== Liver lipids in offspring of obese mothers with or without macrophage Hif1a, kept on control diet ==

Male mice born to mothers on a high-fat diet and raised on control diet were compared between Hif1a flox/flox mice with LysM-Cre, lacking Hif1a in macrophages, including Kupffer cells, and other myeloid cells, and Hif1a flox/flox mice without Cre. The study proposes that maternal obesity programmes fetal Kupffer cells through Hif-1alpha. Livers were perfused with PBS and analysed by shotgun lipidomics.

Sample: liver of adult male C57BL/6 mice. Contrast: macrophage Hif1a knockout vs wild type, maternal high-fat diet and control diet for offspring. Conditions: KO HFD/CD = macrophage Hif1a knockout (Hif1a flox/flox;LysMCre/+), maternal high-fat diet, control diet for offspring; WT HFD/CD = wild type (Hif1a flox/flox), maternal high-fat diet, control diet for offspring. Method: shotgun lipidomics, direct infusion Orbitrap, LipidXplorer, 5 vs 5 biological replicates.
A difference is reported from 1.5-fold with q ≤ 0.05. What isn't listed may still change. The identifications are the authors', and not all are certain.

Of 336 compounds tested, 1 was higher and 85 lower in “KO HFD/CD” than in “WT HFD/CD”.

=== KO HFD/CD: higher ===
PS 36:4	2×, 5/5 agree

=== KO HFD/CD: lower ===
TG 55:5	35×, 4/4 agree
TG 55:3	23×, 4/4 agree
TG 55:4	23×, 4/4 agree
TG 57:6	20×, 2/2 agree
TG 58:11	20×, 5/5 agree
TG 58:10	17×, 5/5 agree
TG 58:9	17×, 5/5 agree
TG 53:5	16×, 3/3 agree
TG 56:9	15×, 5/5 agree
TG 58:8	15×, 5/5 agree
TG 58:7	14×, 5/5 agree
TG 58:6	14×, 5/5 agree
TG 56:8	12×, 5/5 agree
TG 56:7	12×, 5/5 agree
TG 54:9	12×, 5/5 agree
TG 50:6	11×, 5/5 agree
TG 54:8	11×, 5/5 agree
TG 56:6	11×, 5/5 agree
TG 52:7	11×, 5/5 agree
TG 58:5	11×, 5/5 agree
TG 56:5	9.8×, 5/5 agree
TG 54:7	9.2×, 5/5 agree
TG 56:10	9×, 5/5 agree
TG 47:3	8.2×, 3/3 agree
TG 54:6	7.9×, 5/5 agree
TG 58:4	7.9×, 5/5 agree
TG 52:6	7.5×, 5/5 agree
TG 56:4	7×, 5/5 agree
TG 50:5	6.9×, 5/5 agree
TG 51:4	6.6×, 5/5 agree
TG 56:3	6.5×, 5/5 agree
TG 47:2	6.2×, 5/5 agree
TG 58:3	6.1×, 5/5 agree
TG 49:3	5.9×, 5/5 agree
SM 18:1;O2/26:1	5.7×, 5/5 agree
TG 54:3	5.6×, 5/5 agree
TG 54:2	5.6×, 5/5 agree
TG 54:5	5.6×, 5/5 agree
SM 30:4;O2	5.5×, 5/5 agree
TG 52:5	5.5×, 5/5 agree
TG 49:1	5.5×, 5/5 agree
TG 50:4	5.2×, 5/5 agree
SM 28:3;O2	5.1×, 5/5 agree
TG 47:1	5×, 5/5 agree
TG 54:4	5×, 5/5 agree
TG 53:3	4.8×, 5/5 agree
TG 53:4	4.7×, 5/5 agree
SM 28:1;O2	4.7×, 5/5 agree
TG 49:2	4.6×, 5/5 agree
TG 52:3	4.6×, 5/5 agree
TG 48:3	4.4×, 5/5 agree
Hex2Cer 18:1;O2/18:2	4.3×, 5/5 agree
TG 50:2	4.3×, 5/5 agree
TG 48:2	4.2×, 5/5 agree
TG 50:3	4.1×, 5/5 agree
TG 52:4	4.1×, 5/5 agree
TG 53:7	3.8×, 5/5 agree
TG 51:3	3.7×, 5/5 agree
PC O-40:3	3.7×, 5/5 agree
TG 53:2	3.6×, 5/5 agree
TG 51:1	3.6×, 5/5 agree
TG 51:2	3.4×, 5/5 agree
CE 20:1	3.3×, 5/5 agree
PC O-40:4	3.2×, 3/3 agree
PC O-38:3	2.9×, 5/5 agree
SM 18:1;O2/18:1	2.7×, 5/5 agree
PC O-40:5	2.6×, 4/4 agree
CE 18:0	2.5×, 5/5 agree
PC O-34:1	2.3×, 3/3 agree
PC O-36:1	2.2×, 5/5 agree
Hex2Cer 18:1;O2/16:0	2.2×, 5/5 agree
PC O-38:4	2.1×, 5/5 agree
CE 20:3	2.1×, 5/5 agree
CE 20:4	2×, 5/5 agree
SM 18:1;O2/18:0	1.9×, 5/5 agree
PS 34:1	1.9×, 5/5 agree
PC 42:5	1.9×, 5/5 agree
PS 40:3	1.9×, 5/5 agree
PS 36:0	1.8×, 5/5 agree
PC 42:4	1.8×, 5/5 agree
PG 36:1	1.8×, 5/5 agree
PC 40:2	1.7×, 5/5 agree

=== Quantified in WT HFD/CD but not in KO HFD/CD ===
TG 50:7	4/5 replicates
PC O-36:2	4/5 replicates
TG 47:5	4/5 replicates

The differences are dominated by triacylglycerols that are lower in the knockout, especially long species with 55 to 58 carbons, many of them polyunsaturated, leaving knockout livers resembling those of mice with no high-fat exposure. LysM-Cre also acts in neutrophils and monocytes, so the effect cannot be assigned to Kupffer cells from this comparison alone.